**B4GAT1 Beta-1,4-glucuronyltransferase 1 in Homo sapiens (entries 1 to 216 of 433)**

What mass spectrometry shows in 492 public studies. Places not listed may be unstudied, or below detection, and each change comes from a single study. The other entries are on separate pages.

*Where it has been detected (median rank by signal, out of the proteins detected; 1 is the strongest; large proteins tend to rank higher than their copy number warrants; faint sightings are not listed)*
cerebrospinal fluid  #60 of 650 (31 studies, middle half 44 to 76)
aqueous humor  #84 of 700 (7 studies, 61 to 100)
vitreous humor  #110 of 600 (4 studies, 83 to 210)
seminal plasma  #170 of 780 (1 study)
semen  #330 of 1300 (2 studies, 290 to 370)
urine  #360 of 1500 (9 studies, middle half 300 to 470)
Purkinje cells  #600 of 3400 (1 study)
differentiated neurons  #840 of 3200 (1 study)
lens capsule  #390 of 680 (2 studies, 290 to 480)
pancreatic β-like cell spheroids  #750 of 2400 (1 study)
NP/inner annulus fibrosus  #490 of 990 (1 study)
tear fluid  #760 of 2400 (5 studies, 490 to 1900)
amniotic fluid  #680 of 1700 (2 studies, 530 to 820)
paraganglioma  #990 of 3500 (1 study)
sweat  #520 of 920 (2 studies, 510 to 520)
blood plasma  #570 of 930 (3 studies, 540 to 800)
Huh-7 Lunet cells  #1000 of 2700 (1 study)
dentate gyrus  #1300 of 4900 (1 study)
CA1 region of hippocampus  #1500 of 5300 (1 study)
craniopharyngioma  #1200 of 3600 (1 study)
thyroid  #900 of 1900 (1 study)
stem cell-derived islets  #1400 of 4700 (1 study)
Huh7 cells  #1800 of 7500 (8 studies, middle half 1300 to 2200)
tear fluid and conjunctival cells  #720 of 1100 (1 study)
IMR-90 cells  #1900 of 7500 (1 study)
cerebral cortex  #1800 of 5600 (3 studies, 1600 to 3200)
perirhinal cortex  #1700 of 4900 (1 study)
entorhinal cortex  #1700 of 4800 (1 study)
TT cells  #2200 of 8100 (1 study)
iPSC-derived midbrain dopaminergic neurons  #2000 of 6800 (2 studies, 1500 to 2500)
bile duct  #1700 of 4600 (1 study)
frontal cortex  #1600 of 3900 (4 studies, 1400 to 2000)
uterine fluid  #1300 of 2400 (1 study)
sputum  #1200 of 1800 (1 study)
exocrine pancreas  #2100 of 5800 (2 studies, 1900 to 2400)
Huh7 cells (Homo sapiens with Severe acute respiratory syndrome coronavirus 2)  #2500 of 7600 (1 study)
CHME3 cells  #1800 of 3800 (1 study)
substantia nigra  #2100 of 5000 (2 studies, 1700 to 2400)
retinal pigment epithelium  #2500 of 7100 (1 study)
hippocampal graft (Homo sapiens with Mus musculus)  #2600 of 7600 (1 study)
adrenal medulla  #1500 of 2400 (1 study)
temporal lobe  #1800 of 3800 (1 study)
midbrain organoids  #2400 of 6300 (1 study)
HepG2 cells  #2600 of 6700 (17 studies, middle half 2100 to 3000)
iPSC-derived neurons  #2600 of 6900 (3 studies, 2100 to 3500)
iPSC-derived astrocytes (Homo sapiens with JC polyomavirus)  #2700 of 7600 (1 study)
pancreatic islets  #2400 of 5800 (2 studies, 1600 to 3300)
CD4+ T cells  #2800 of 7700 (1 study)
HEK293A cells  #2100 of 4400 (1 study)
thyroid gland  #2100 of 4100 (2 studies, 1600 to 2500)
pancreatic cancer cells  #2600 of 6300 (1 study)
HEK293 Flp-In cells  #3000 of 8400 (1 study)
occipital cortex  #2000 of 3800 (1 study)
WI-38 cells  #1600 of 2500 (1 study)
pheochromocytoma cells  #2000 of 3600 (1 study)
temporal cortex  #2300 of 4800 (2 studies)
SNU-387 cells  #2600 of 6300 (2 studies, 2000 to 3200)
iPSC-derived cortical neurons  #2500 of 5500 (2 studies, 2200 to 2700)
hippocampus  #2200 of 4200 (3 studies, 1400 to 2300)
Huh7 xenograft tumor (Homo sapiens with Mus musculus)  #2300 of 4400 (1 study)
T-REx-293 cells  #3300 of 8900 (1 study)
Flp-In T-REx 293 cells  #3200 of 8300 (1 study)
LGG275 astrocytoma cells  #2600 of 5300 (1 study)
meninges  #2000 of 3100 (1 study)
monocyte-derived macrophages  #2400 of 4500 (2 studies, 910 to 3900)
neuroepithelial stem cells  #2000 of 3200 (1 study)
telencephalic organoids  #2800 of 5900 (1 study)
HEK293 cells  #3100 of 7000 (31 studies, middle half 2600 to 3900)
HEK293T cells  #2900 of 6300 (23 studies, middle half 2200 to 3400)
A673 cells  #2800 of 5900 (2 studies, 2400 to 3200)
DAOY cells  #3100 of 7000 (1 study)
Huh7 cells (Homo sapiens with MERS coronavirus)  #3100 of 6900 (1 study)
proximal tubular epithelial cells  #2900 of 6400 (1 study)
pancreas  #2900 of 6200 (3 studies, 530 to 3900)
92-1 cells  #2000 of 2900 (1 study)
LNCaP cells  #3000 of 6300 (5 studies, 2500 to 5600)
Hep3B2.1-7 cells  #3100 of 6600 (1 study)
293T cells  #3300 of 7600 (1 study)
pancreatic stellate cells  #2500 of 4200 (1 study)
iPSC-derived midbrain progenitor cells  #3100 of 6700 (1 study)
brain organoids (Homo sapiens with Oropouche virus)  #2800 of 5200 (1 study)
MCF-7 cells  #3300 of 7600 (8 studies, middle half 2900 to 4400)
VCaP cells  #3000 of 6300 (2 studies, 2300 to 3800)
brain  #2700 of 5100 (3 studies, 1800 to 4200)
breast tumor  #2500 of 4100 (1 study)
Hs 578T cells  #2900 of 5800 (1 study)
differentiated neural progenitor cells  #3000 of 5900 (1 study)
293T cells (Homo sapiens with Severe acute respiratory syndrome coronavirus 2)  #3400 of 7600 (1 study)
A549-ACE2 cells  #2800 of 5100 (1 study)
cortical organoids  #2700 of 4800 (1 study)
induced neurons  #3600 of 8700 (2 studies, 3200 to 4100)
high-grade glioma  #2600 of 4600 (1 study)
QBI-293 cells  #3300 of 7000 (1 study)
adrenal gland  #3100 of 6300 (3 studies, 2300 to 3500)
anterior lens capsule  #2900 of 5500 (1 study)
PANC-1 cells  #3600 of 8400 (3 studies, 3400 to 4400)
cerebellum  #2400 of 3600 (2 studies, 2300 to 2500)
prefrontal cortex  #3700 of 8500 (1 study)
HAP1 cells  #3400 of 7100 (10 studies, middle half 2900 to 3700)
C-28/I2 cells  #2500 of 3800 (1 study)
CD4+CCR6+ T cells  #2800 of 5000 (1 study)
KYSE-270 cells  #3700 of 8300 (1 study)
Huh7 cells (Homo sapiens with SARS coronavirus)  #3300 of 6500 (1 study)
NCI-H2030 cells  #3200 of 6200 (1 study)
cerebral organoids  #3500 of 6800 (5 studies, 2700 to 4300)
OV231 cells  #3600 of 7200 (1 study)
breast  #3600 of 7300 (1 study)
Ishikawa cells  #3500 of 6800 (1 study)
dermal fibroblasts  #3200 of 5700 (3 studies, 3000 to 3400)
neural stem cells  #3900 of 8400 (2 studies, 3500 to 4300)
HMC3 cells  #3900 of 8100 (2 studies, 3600 to 4100)
A549-ACE2 cells (Homo sapiens with Severe acute respiratory syndrome coronavirus 2)  #3100 of 5200 (1 study)
DKFZ-BT66 cells  #3300 of 5700 (1 study)
white matter  #3600 of 6900 (1 study)
PC-3 cells  #3700 of 6900 (5 studies, 2500 to 5000)
induced hepatocytes  #3400 of 5900 (1 study)
HLE-B3 cells  #3000 of 4600 (1 study)
H441 cells  #3900 of 7600 (3 studies, 1500 to 4300)
placenta barrier model  #3800 of 7000 (1 study)
BE(2)-C cells  #3900 of 7400 (1 study)
OVCAR-8 cells  #3600 of 6300 (2 studies, 3300 to 3900)
embryoid bodies  #3900 of 7200 (1 study)
gastric cancer cell lines  #4000 of 7500 (1 study)
U-87 MG cells  #3400 of 5500 (2 studies, 1700 to 5000)
pancreatic neuroendocrine neoplasm  #3800 of 7000 (1 study)
jejunal enteroids  #3800 of 6700 (1 study)
prostate cancer organoids  #3900 of 7100 (1 study)
COR-L24 cells  #4300 of 8500 (1 study)
DKFZ-BT40 cells  #3500 of 5600 (1 study)
SW1463 cells  #4300 of 8600 (1 study)
K562 cells  #4100 of 7800 (4 studies, 730 to 5200)
induced pluripotent stem cells  #4100 of 7800 (9 studies, middle half 3800 to 4500)
GSC456 glioblastoma stem cells  #4000 of 7000 (1 study)
prostate cancer cells  #4300 of 8400 (2 studies, 3400 to 5300)
kidney endothelial cells  #4400 of 8500 (1 study)
fibroblasts  #4200 of 7600 (1 study)
N/TERT-1 keratinocytes  #4000 of 6900 (1 study)
sperm  #3600 of 5600 (2 studies, 1300 to 5800)
MelJuSo cells  #3900 of 6700 (1 study)
aortic endothelial cells  #4500 of 8600 (1 study)
liver spheroids  #3700 of 5900 (1 study)
mesenchymal stem cells  #4000 of 6800 (1 study)
transplanted colon organoids  #4000 of 6700 (1 study)
valve interstitial cells  #4200 of 7600 (1 study)
cardiac endothelial cells  #4500 of 8400 (1 study)
T47D cells  #3900 of 6400 (2 studies, 3200 to 4600)
SK-MEL-2 cells  #4400 of 8000 (1 study)
bone marrow mesenchymal stem cells  #4100 of 7100 (1 study)
SCaBER cells  #3600 of 5400 (1 study)
SW620 cells  #4100 of 6800 (2 studies, 4000 to 4200)
osteosarcoma cells  #4200 of 7100 (1 study)
A549 cells (Homo sapiens with Influenza A virus)  #4600 of 8800 (2 studies, 4300 to 4900)
Flp-In 293 cells  #4300 of 7700 (1 study)
EBC-1 cells  #4200 of 7100 (1 study)
brain endothelial cells  #4600 of 8500 (1 study)
iPSC-derived astrocytes  #4100 of 6900 (3 studies, 2200 to 4900)
lung endothelial cells  #4600 of 8500 (1 study)
A375R cells  #3800 of 5600 (1 study)
LPS141 cells  #4100 of 6600 (1 study)
kidney tubulointerstitium  #4100 of 6800 (1 study)
jejunal enterocytes  #4000 of 6200 (1 study)
aortic smooth muscle cells  #3700 of 5300 (1 study)
A375 cells  #4600 of 8100 (3 studies, 3800 to 5900)
A549-hACE2 cells (Homo sapiens with Severe acute respiratory syndrome coronavirus 2)  #4200 of 6700 (1 study)
Ewing sarcoma xenograft tumors (Homo sapiens with Mus musculus)  #3800 of 5600 (1 study)
Caco-2 cells  #4400 of 7400 (1 study)
A549-hACE2 cells  #4200 of 6700 (1 study)
Ewing sarcoma cells  #4400 of 7300 (1 study)
exocrine pancreas parenchyma  #3900 of 5900 (1 study)
Caco-2 cells (Homo sapiens with Severe acute respiratory syndrome coronavirus 2)  #4500 of 7400 (1 study)
colon organoids  #4300 of 6800 (1 study)
BLM cells  #4600 of 7700 (1 study)
A431 cells  #4700 of 7900 (1 study)
A549 cells  #4500 of 7500 (10 studies, middle half 4200 to 5100)
iPSC-derived endothelial cells  #4300 of 6700 (1 study)
HUVEC  #4900 of 8500 (3 studies, 3800 to 5500)
HT-29 cells  #4800 of 8300 (2 studies, 3900 to 5700)
ARPE-19 cells  #4800 of 8300 (1 study)
skin fibroblasts  #4500 of 7300 (2 studies, 3300 to 5700)
THP-1 cells  #4500 of 7100 (1 study)
iPSC-derived retinal pigment epithelium  #4600 of 7600 (1 study)
medulloblastoma  #4800 of 8200 (1 study)
organotypic epidermis  #4400 of 6700 (1 study)
pericytes  #4300 of 6500 (1 study)
medulloblastoma tumor  #4900 of 8300 (1 study)
PSN1 cells  #5100 of 8900 (1 study)
SK-MEL-147 cells  #4800 of 8000 (1 study)
iPSC-derived neural cells  #4900 of 8300 (1 study)
kidney  #4400 of 6400 (1 study)
SU.86.86 cells  #4900 of 7900 (1 study)
iPSC-derived cardiomyocytes  #4300 of 6200 (3 studies, 2500 to 4400)
foreskin fibroblasts  #4700 of 7200 (1 study)
blood outgrowth endothelial cells  #5000 of 8300 (1 study)
osteoblasts  #4600 of 7100 (1 study)
pericytes (Homo sapiens with Human immunodeficiency virus 1 with Severe acute respiratory syndrome coronavirus 2)  #4400 of 6500 (1 study)
HT-1080 cells  #5100 of 8500 (2 studies, 4700 to 5400)
pericytes (Homo sapiens with Severe acute respiratory syndrome coronavirus 2)  #4400 of 6500 (1 study)
hTERT RPE-1 cells  #4700 of 7100 (1 study)
SH-SY5Y cells  #5200 of 8900 (4 studies, 4000 to 6100)
trophectoderm-like cells  #5200 of 8600 (1 study)
Calu-3 cells  #4800 of 7400 (1 study)
patient-derived tumoroids  #4600 of 6600 (1 study)
liver endothelial cells  #5200 of 8400 (1 study)
lung  #5300 of 8800 (1 study)
NB1 cells  #5100 of 8300 (2 studies, 4400 to 5900)
AsPC-1 cells  #4600 of 6700 (1 study)
iPSC-derived cardiac cells  #4700 of 6800 (1 study)
MCF7 and T47D cells  #4900 of 7400 (1 study)
cancer cell lines  #4900 of 7300 (1 study)
BT-20 cells  #5100 of 8100 (1 study)
NCI-H1975 cells  #5100 of 7900 (1 study)
melanoma  #4900 of 7400 (2 studies, 4800 to 5100)
SW480 cells  #5400 of 8800 (2 studies, 4900 to 5900)
Calu-3 cells (Homo sapiens with Severe acute respiratory syndrome coronavirus 2)  #5000 of 7400 (1 study)
neural progenitor cells  #5000 of 7500 (2 studies, 4800 to 5200)
SK-MEL-28 cells  #6100 of 11000 (1 study)